# I79_013326, Protein canopy-like 3 in Cricetulus griseus

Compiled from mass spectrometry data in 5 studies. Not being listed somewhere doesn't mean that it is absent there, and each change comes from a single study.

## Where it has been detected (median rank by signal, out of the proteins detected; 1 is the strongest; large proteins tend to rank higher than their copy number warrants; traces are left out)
- CHO-K1GS cells  no. 680 of 4700 (1 study)
- CHO-K1 cells  no. 790 of 3700 (4 studies, 410 to 1000)

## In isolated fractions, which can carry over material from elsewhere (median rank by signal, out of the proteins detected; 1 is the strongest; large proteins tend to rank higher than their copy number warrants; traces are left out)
- CHO cells, subcellular fractions pooled  no. 780 of 4600 (1 study)

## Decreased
- stationary phase (168 h) vs exponential growth phase (96 h) — non-antibody-producing CHO-K1GS cells grown in shake-flask culture — 1.7-fold (n=4)